Title: TNKS1BP1, 182 kDa tankyrase-1-binding protein, Homo sapiens [Q9C0C2] (entries 1 to 279 of 1397)

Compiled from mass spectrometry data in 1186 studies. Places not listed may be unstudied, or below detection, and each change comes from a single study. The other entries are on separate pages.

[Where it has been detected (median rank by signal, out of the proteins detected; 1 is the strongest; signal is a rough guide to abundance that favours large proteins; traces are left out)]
- iPSC-derived retinal pigment epithelium [rank 100 of 7600 (1 study)]
- HCA2 fibroblasts [rank 55 of 2000 (1 study)]
- luminal progenitor cells [rank 100 of 5800 (1 study)]
- SGBS preadipocytes [rank 81 of 2600 (1 study)]
- cultured breast cell line [rank 140 of 6900 (1 study)]
- fibroblasts (Homo sapiens with Murine respirovirus) [rank 160 of 7300 (1 study)]
- mammary xenograft tumor (Homo sapiens with Mus musculus) [rank 170 of 8100 (1 study)]
- urothelial cells (Homo sapiens with BK polyomavirus) [rank 180 of 7500 (1 study)]
- embryoid bodies [rank 180 of 7200 (1 study)]
- urothelial cells [rank 190 of 7500 (1 study)]
- MCF7-TR cells [rank 82 of 1300 (1 study)]
- bronchial epithelial cells (Homo sapiens with Severe acute respiratory syndrome-related coronavirus) [rank 170 of 5400 (1 study)]
- MCF7 and T47D cells [rank 210 of 7400 (1 study)]
- renal proximal tubular epithelial cells [rank 220 of 7500 (1 study)]
- HFFF2 cells [rank 210 of 6700 (1 study)]
- JJN-3 cells [rank 240 of 8400 (1 study)]
- LM2 cells [rank 230 of 7400 (1 study)]
- bronchial epithelial cells (Homo sapiens with Severe acute respiratory syndrome coronavirus 2) [rank 200 of 5400 (1 study)]
- renal proximal tubular epithelial cells (Homo sapiens with BK polyomavirus) [rank 240 of 7500 (1 study)]
- iPSC-derived neuronal cells [rank 240 of 7600 (1 study)]
- NCI-H1568 cells [rank 250 of 7200 (1 study)]
- SCC13 cells [rank 210 of 4400 (1 study)]
- tumor [rank 260 of 6200 (1 study)]
- mesangial cells [rank 280 of 6800 (1 study)]
- A549 cells (Homo sapiens with Simian adenovirus Y25 with Severe acute respiratory syndrome coronavirus 2) [rank 270 of 6400 (1 study)]
- iPSC-derived neural cells [rank 310 of 8300 (1 study)]
- kidney tubular epithelial cells [rank 330 of 9200 (1 study)]
- inner foreskin [rank 85 of 580 (1 study)]
- HaCaT cells (Homo sapiens with Human alphaherpesvirus 1) [rank 270 of 5800 (1 study)]
- A549-hACE2 cells [rank 290 of 6700 (1 study)]
- synovial fibroblasts [rank 230 of 4100 (2 studies, 140 to 310)]
- A549-hACE2 cells (Homo sapiens with Severe acute respiratory syndrome coronavirus 2) [rank 300 of 6700 (1 study)]
- outer foreskin [rank 89 of 600 (1 study)]
- SQ20B cells [rank 220 of 3200 (1 study)]
- MRC-5 cells (Homo sapiens with Simian adenovirus Y25 with Severe acute respiratory syndrome coronavirus 2) [rank 300 of 5900 (1 study)]
- NCI-H929 cells [rank 370 of 8500 (1 study)]
- ovarian clear cell carcinoma cells [rank 340 of 6100 (1 study)]
- HFFF-TERT fibroblasts (Homo sapiens with Human betaherpesvirus 5) [rank 360 of 7000 (2 studies, 340 to 390)]
- MDA-MB-468 cells [rank 330 of 5600 (5 studies, 120 to 630)]
- pericytes (Homo sapiens with Severe acute respiratory syndrome coronavirus 2) [rank 350 of 6500 (1 study)]
- SNU-423 cells [rank 390 of 6600 (1 study)]
- HBEC3-KT cells [rank 330 of 4600 (1 study)]
- RERF-LC-KJ cells [rank 280 of 3300 (1 study)]
- ABC-1 cells [rank 290 of 3300 (1 study)]
- OKF6/TERT1 cells [rank 320 of 4100 (1 study)]
- HFFF-TERT fibroblasts [rank 420 of 6900 (2 studies, 210 to 630)]
- H292 cells [rank 210 of 1700 (1 study)]
- pericytes (Homo sapiens with Human immunodeficiency virus 1 with Severe acute respiratory syndrome coronavirus 2) [rank 420 of 6500 (1 study)]
- 1BR3-hTERT cells [rank 450 of 7400 (1 study)]
- hCMEC/D3 cells [rank 390 of 5500 (2 studies, 350 to 430)]
- organotypic epidermis [rank 450 of 6700 (1 study)]
- synovial membrane [rank 460 of 7000 (1 study)]
- DKFZ-BT40 cells [rank 420 of 5600 (1 study)]
- fibroblasts (Homo sapiens with human cytomegalovirus) [rank 460 of 6600 (1 study)]
- HFFF2 cells (Homo sapiens with Human betaherpesvirus 5) [rank 460 of 6800 (1 study)]
- HFFF-TERT fibroblasts (Homo sapiens with Vaccinia virus) [rank 480 of 6900 (2 studies, 240 to 720)]
- NCI-H292 cells [rank 260 of 2000 (1 study)]
- Hep3B2.1-7 cells [rank 480 of 6600 (1 study)]
- dental pulp stem cells [rank 400 of 4400 (1 study)]
- bronchial epithelial cells [rank 380 of 3700 (3 studies, 170 to 970)]
- urothelial tumoroids [rank 380 of 3800 (1 study)]
- urothelial tumor cells [rank 380 of 3700 (1 study)]
- epidermis [rank 270 of 1900 (3 studies, 260 to 520)]
- SW1990 cells [rank 530 of 7000 (1 study)]
- HLE-B3 cells [rank 430 of 4600 (1 study)]
- giant cell tumor of bone cells [rank 540 of 7000 (1 study)]
- HK-2 cells (Homo sapiens with Severe acute respiratory syndrome coronavirus 2) [rank 420 of 4300 (1 study)]
- Panc 10.05 cells [rank 490 of 5500 (1 study)]
- TT cells [rank 600 of 8100 (1 study)]
- retinal pigment epithelium [rank 570 of 7100 (1 study)]
- KBM-7 cells [rank 590 of 7500 (1 study)]
- HCCLM3 cells [rank 520 of 5800 (1 study)]
- pancreatic cancer cell lines [rank 400 of 3500 (1 study)]
- meibomian gland carcinoma cells [rank 420 of 3800 (1 study)]
- BT-549 cells [rank 530 of 5900 (4 studies, 380 to 1200)]
- lentoid bodies [rank 650 of 8700 (1 study)]
- LNCaP AI cells [rank 570 of 6700 (1 study)]
- mural thrombus [rank 290 of 1700 (1 study)]
- Tig120 fibroblasts [rank 420 of 3500 (1 study)]
- brown adipocytes [rank 400 of 3100 (1 study)]
- glomerulus [rank 310 of 1800 (5 studies, 150 to 840)]
- liver spheroids [rank 560 of 5900 (1 study)]
- nasal mucosa [rank 470 of 4000 (1 study)]
- alveolar type 2 epithelial cells [rank 380 of 2600 (1 study)]
- SK-BR-3 cells [rank 560 of 5600 (3 studies, 350 to 1200)]
- NIH:OVCAR-3 cells [rank 530 of 4900 (1 study)]
- bone marrow mesenchymal stromal cells [rank 530 of 4800 (2 studies, 400 to 660)]
- pancreatic neuroendocrine neoplasm [rank 640 of 7000 (1 study)]
- MEL202 R625G-DEG cells [rank 690 of 7900 (1 study)]
- NT2-D1 cells [rank 540 of 4800 (1 study)]
- SCC61 cells [rank 460 of 3300 (1 study)]
- naive pluripotent stem cells [rank 520 of 4300 (1 study)]
- skin fibroblasts [rank 510 of 4100 (9 studies, middle half 390 to 780)]
- BJ-5ta cells [rank 640 of 6400 (1 study)]
- epidermis of skin equivalent [rank 490 of 3700 (1 study)]
- HT-29 cells [rank 700 of 7500 (5 studies, 67 to 2900)]
- cancer cell lines [rank 680 of 6900 (2 studies, 470 to 880)]
- endothelial cells [rank 530 of 4300 (1 study)]
- hepatocyte-like cells [rank 470 of 3300 (1 study)]
- HaCaT cells [rank 470 of 3200 (8 studies, middle half 330 to 580)]
- DKFZ-BT66 cells [rank 630 of 5700 (1 study)]
- cervical squamous cell carcinoma cells [rank 660 of 6300 (1 study)]
- THP-1 macrophages (Homo sapiens with Vaccinia virus) [rank 710 of 7200 (1 study)]
- spleen [rank 490 of 3200 (1 study)]
- RPTEC/TERT1 cells [rank 500 of 3300 (2 studies, 410 to 590)]
- SU.86.86 cells [rank 780 of 7900 (1 study)]
- interventricular septum [rank 650 of 5400 (1 study)]
- GSC456 glioblastoma stem cells [rank 740 of 7000 (1 study)]
- MDA-MB-231-LM2 cells [rank 660 of 5600 (1 study)]
- NB1 cells [rank 820 of 8300 (2 studies, 260 to 1400)]
- ERα-CALUX cells [rank 620 of 4700 (1 study)]
- Hs 578T cells [rank 680 of 5600 (2 studies, 250 to 1100)]
- cartilage chondrocytes [rank 500 of 3100 (1 study)]
- embryonic stem cells [rank 760 of 7100 (6 studies, 310 to 2200)]
- motor cortex [rank 500 of 3000 (1 study)]
- pericytes [rank 740 of 6500 (1 study)]
- osteoblasts [rank 770 of 7100 (1 study)]
- SK-OV-3 cells [rank 570 of 3900 (5 studies, 110 to 990)]
- fibroblasts (Homo sapiens with Human betaherpesvirus 5) [rank 760 of 6900 (1 study)]
- aortic smooth muscle cells [rank 670 of 5300 (1 study)]
- SK-N-SH cells (Homo sapiens with Severe acute respiratory syndrome coronavirus 2) [rank 630 of 4600 (1 study)]
- H9 embryonic stem cells [rank 620 of 4600 (1 study)]
- TIG-3 cells [rank 760 of 6700 (1 study)]
- LS180 cells [rank 980 of 11000 (1 study)]
- SW480 and SW620 cells [rank 570 of 3700 (1 study)]
- uterine fluid [rank 460 of 2400 (1 study)]
- olfactory neuroepithelial cells [rank 510 of 2900 (1 study)]
- lymph node perfusate [rank 370 of 1500 (1 study)]
- BT-474 cells [rank 740 of 5800 (4 studies, 190 to 850)]
- valve interstitial cells [rank 840 of 7600 (1 study)]
- SUM159PT cells [rank 730 of 5600 (6 studies, 320 to 3500)]
- N/TERT-1 keratinocytes [rank 820 of 6900 (1 study)]
- dermal lymphatic endothelial cells [rank 670 of 4600 (1 study)]
- NALM-6 cells [rank 890 of 8100 (1 study)]
- iPSC-derived astrocytes (Homo sapiens with JC polyomavirus) [rank 860 of 7600 (1 study)]
- testis [rank 750 of 5700 (1 study)]
- KURAMOCHI cells [rank 720 of 5100 (1 study)]
- osteosarcoma cells [rank 850 of 7100 (1 study)]
- HPDE cells [rank 510 of 2500 (1 study)]
- HUVEC-CS cells [rank 780 of 5900 (1 study)]
- LM3 cells [rank 740 of 5300 (1 study)]
- oral squamous cell carcinoma [rank 690 of 4600 (1 study)]
- A549 cells (Homo sapiens with Severe acute respiratory syndrome coronavirus 2) [rank 650 of 4100 (4 studies, 510 to 1300)]
- myoblasts (Homo sapiens with Zika virus) [rank 590 of 3300 (1 study)]
- kidney tubules [rank 720 of 5000 (1 study)]
- HFE145 cells [rank 510 of 2400 (1 study)]
- astrocytes (Homo sapiens with Severe acute respiratory syndrome coronavirus 2) [rank 780 of 5600 (1 study)]
- T47D cells [rank 700 of 4300 (8 studies, middle half 130 to 1100)]
- pancreatic tumor [rank 760 of 5100 (4 studies, 640 to 1100)]
- myoblasts [rank 550 of 2700 (2 studies, 480 to 630)]
- NT2 cells [rank 840 of 6100 (2 studies, 500 to 1200)]
- mesenchymal stem cells [rank 750 of 4800 (4 studies, 120 to 1700)]
- EBC-1 cells [rank 770 of 5000 (2 studies, 280 to 1200)]
- hTERT RPE-1 cells [rank 920 of 7100 (3 studies, 320 to 1500)]
- JSQ-3 cells [rank 620 of 3300 (1 study)]
- dermal microvascular endothelial cells [rank 900 of 6700 (2 studies, 520 to 1300)]
- U-87 MG cells [rank 790 of 5200 (4 studies, 640 to 1700)]
- low-grade serous ovarian carcinoma cell lines [rank 820 of 5500 (1 study)]
- A549 cells (Homo sapiens with Human adenovirus C serotype 5) [rank 830 of 5600 (1 study)]
- esophagus [rank 650 of 3400 (5 studies, 200 to 1400)]
- BxPC-3 cells [rank 640 of 3300 (3 studies)]
- A549 cells (Homo sapiens with Influenza B virus) [rank 810 of 5300 (1 study)]
- LX-2 cells [rank 950 of 7300 (2 studies, 820 to 1100)]
- A-498 cells [rank 820 of 5300 (2 studies, 330 to 1300)]
- induced neurons [rank 920 of 6700 (4 studies, 760 to 1600)]
- N/TERT keratinocytes [rank 780 of 4700 (1 study)]
- ovarian tumor [rank 980 of 7300 (3 studies, 610 to 1700)]
- honeycomb cyst airway [rank 680 of 3500 (1 study)]
- hepatic stellate cells [rank 920 of 6400 (1 study)]
- trophectoderm-like cells [rank 1100 of 8600 (1 study)]
- chorionic villus [rank 300 of 680 (1 study)]
- glomeruli [rank 460 of 1600 (3 studies, 330 to 910)]
- pancreatic tumor epithelium [rank 660 of 3200 (1 study)]
- HBLAK cells [rank 580 of 2400 (1 study)]
- fibroblasts [rank 890 of 5700 (6 studies, 160 to 2400)]
- kidney tubulointerstitium [rank 980 of 6800 (1 study)]
- cancer-associated fibroblasts [rank 970 of 6700 (2 studies, 450 to 1500)]
- ARPE-19 cells [rank 960 of 6600 (2 studies, 340 to 1600)]
- astrocytes (Homo sapiens with Human immunodeficiency virus 1 with Severe acute respiratory syndrome coronavirus 2) [rank 890 of 5600 (1 study)]
- brain microvascular endothelial cells [rank 830 of 4900 (5 studies, 250 to 930)]
- NCH82 cells [rank 610 of 2600 (1 study)]
- OVSAHO cells [rank 840 of 5000 (1 study)]
- pluripotent stem cell-derived neurons [rank 760 of 4100 (1 study)]
- CaOV3 cells [rank 850 of 5000 (1 study)]
- BT40 cells [rank 820 of 4600 (1 study)]
- dermal fibroblasts [rank 880 of 5300 (10 studies, middle half 490 to 1400)]
- skin organoid epidermis [rank 1000 of 7100 (1 study)]
- HFF-1 cells (Homo sapiens with Human betaherpesvirus 5) [rank 860 of 5100 (1 study)]
- EA.hy926 cells [rank 1100 of 7900 (2 studies, 730 to 1400)]
- Ewing sarcoma xenograft tumors (Homo sapiens with Mus musculus) [rank 900 of 5600 (1 study)]
- breast tumor [rank 740 of 3700 (8 studies, middle half 520 to 840)]
- OVCAR-3 cells [rank 1000 of 7300 (3 studies, 500 to 3800)]
- PNT1A cells [rank 890 of 5300 (1 study)]
- VM-Cub-1 cells [rank 600 of 2400 (1 study)]
- induced pluripotent stem cells [rank 1000 of 7000 (20 studies, middle half 670 to 1400)]
- Calu-3 cells (Homo sapiens with Severe acute respiratory syndrome coronavirus 2) [rank 1100 of 7400 (4 studies, 330 to 2000)]
- lung endothelial cells [rank 1100 of 8500 (1 study)]
- hepatic progenitor cells [rank 730 of 3400 (1 study)]
- Huh7 cells (Homo sapiens with MERS coronavirus) [rank 1000 of 6900 (1 study)]
- iPSC-derived astrocytes [rank 1000 of 6800 (4 studies, 530 to 2400)]
- kidney cortex [rank 1000 of 6200 (1 study)]
- adipocytes [rank 770 of 3700 (2 studies, 580 to 960)]
- KGN cells [rank 810 of 4100 (3 studies, 780 to 1400)]
- iPS cells [rank 730 of 3400 (5 studies, 280 to 1000)]
- MCF10A cells [rank 740 of 3400 (11 studies, middle half 480 to 860)]
- SKOV3-IP1 cells [rank 1000 of 6300 (1 study)]
- ChiPS4 cells [rank 790 of 3900 (1 study)]
- iPSC-derived myoblasts [rank 970 of 5700 (1 study)]
- kidney endothelial cells [rank 1200 of 8500 (1 study)]
- trophectoderm stem cells [rank 700 of 3000 (1 study)]
- D283 Med cells [rank 1300 of 9600 (1 study)]
- head and neck squamous cell carcinoma tumor [rank 1200 of 9200 (1 study)]
- H1792 cells [rank 690 of 2900 (1 study)]
- stem cell-derived cardiomyocyte aggregates [rank 810 of 4000 (1 study)]
- placental villi (Homo sapiens with Zika virus) [rank 730 of 3200 (1 study)]
- epidermal keratinocytes [rank 700 of 2900 (3 studies, 330 to 1900)]
- coronary artery smooth muscle cells [rank 780 of 3600 (2 studies, 730 to 820)]
- placental villi [rank 740 of 3200 (1 study)]
- nasal epithelium ALI culture [rank 850 of 4300 (1 study)]
- skeletal muscle myotubes [rank 760 of 3400 (2 studies, 160 to 1400)]
- BeWo b30 cells [rank 830 of 4000 (1 study)]
- nasal epithelium ALI culture (Homo sapiens with Severe acute respiratory syndrome coronavirus 2) [rank 860 of 4300 (1 study)]
- HFFF-TERT fibroblasts (Homo sapiens with human cytomegalovirus) [rank 1000 of 5800 (1 study)]
- liver sinusoidal endothelial cells [rank 1100 of 6800 (1 study)]
- OVCAR-8 cells [rank 1000 of 6000 (3 studies, 550 to 1400)]
- Calu-3 cells [rank 1100 of 7400 (2 studies, 1000 to 1300)]
- lung adenocarcinoma cells [rank 1100 of 7100 (2 studies, 940 to 1300)]
- HUVEC [rank 1000 of 6000 (7 studies, 820 to 1600)]
- OECM-1 cells [rank 1100 of 6700 (1 study)]
- bone marrow mesenchymal stem cells [rank 1000 of 5500 (2 studies, 410 to 1600)]
- EGI-1 cells [rank 1000 of 5800 (1 study)]
- NUGC-4 cells [rank 650 of 2300 (1 study)]
- Hs 766T cells [rank 660 of 2400 (2 studies, 650 to 680)]
- HFF-1 cells [rank 930 of 4700 (4 studies, 620 to 2400)]
- lung microvascular endothelial cells [rank 930 of 4600 (1 study)]
- enteroids [rank 1100 of 6300 (1 study)]
- MRC-5 cells [rank 820 of 3500 (3 studies, 270 to 1500)]
- U251 cells [rank 1000 of 5400 (3 studies, 450 to 1400)]
- tumor interstitial fluid [rank 660 of 2200 (1 study)]
- A1847 cells [rank 920 of 4400 (1 study)]
- gastric cancer cell lines [rank 1200 of 7500 (1 study)]
- A549 cells [rank 1100 of 6200 (29 studies, middle half 590 to 1500)]
- Huh7 cells (Homo sapiens with SARS coronavirus) [rank 1100 of 6500 (1 study)]
- lung [rank 800 of 3200 (10 studies, middle half 660 to 1100)]
- AC16 cells (Homo sapiens with Severe acute respiratory syndrome coronavirus 2) [rank 930 of 4400 (1 study)]
- H226 cells [rank 790 of 3100 (1 study)]
- 1321N1 cells [rank 1500 of 11000 (1 study)]
- gingival fibroblasts (Homo sapiens with Human alphaherpesvirus 1) [rank 1000 of 5200 (1 study)]
- A549 cells (Homo sapiens with Influenza A virus) [rank 1200 of 7100 (4 studies, 530 to 2300)]
- glioblastoma tumor [rank 800 of 3100 (1 study)]
- astrocytes [rank 910 of 4000 (3 studies, 640 to 940)]
- cardiac endothelial cells [rank 1300 of 8400 (1 study)]
- skin [rank 820 of 3200 (12 studies, middle half 440 to 1200)]
- COR-L24 cells [rank 1400 of 8500 (1 study)]
- A431/CCKBR cells [rank 870 of 3500 (1 study)]
- 22Rv1 cells [rank 1100 of 5200 (7 studies, 360 to 2000)]
- stem cell-derived cerebral organoids [rank 1100 of 5600 (1 study)]
- endothelial colony forming cells [rank 1400 of 8300 (1 study)]
- blood outgrowth endothelial cells [rank 1400 of 8300 (1 study)]
- esophageal epithelium [rank 750 of 2500 (1 study)]
- SNU-C5 cells (Homo sapiens with Escherichia coli) [rank 1400 of 9100 (1 study)]
- MIA PaCa-2 cells [rank 1100 of 5600 (10 studies, middle half 960 to 2400)]
- U2OS cells [rank 1100 of 5400 (17 studies, middle half 970 to 1400)]
- SW1710 cells [rank 770 of 2500 (1 study)]
- breast [rank 1000 of 4200 (4 studies, 570 to 2000)]
- subcutaneous adipose tissue [rank 850 of 3100 (4 studies, 560 to 1900)]
- NCI-H838 cells [rank 860 of 3100 (1 study)]
- Caco-2 cells (Homo sapiens with Severe acute respiratory syndrome coronavirus 2) [rank 1100 of 5100 (4 studies, 1000 to 2600)]
- choroid plexus organoids [rank 1200 of 6300 (1 study)]
- MD55A3 cells [rank 1400 of 7700 (1 study)]
- HGEK-16 gingival keratinocytes (Homo sapiens with Aggregatibacter aphrophilus) [rank 900 of 3300 (1 study)]
- SNU-C5 cells [rank 1400 of 8000 (1 study)]
- gingiva [rank 590 of 1400 (1 study)]
- CFPAC-1 cells [rank 730 of 2200 (2 studies, 660 to 810)]
- JHOC-5 cells [rank 1300 of 6900 (2 studies, 1200 to 1400)]
- LNCaP cells [rank 1100 of 5000 (8 studies, middle half 610 to 1800)]
- metastatic pancreatic ductal adenocarcinoma tumor [rank 1300 of 7000 (1 study)]
- PL45 cells [rank 780 of 2500 (1 study)]
- GP2d cells [rank 1200 of 6200 (1 study)]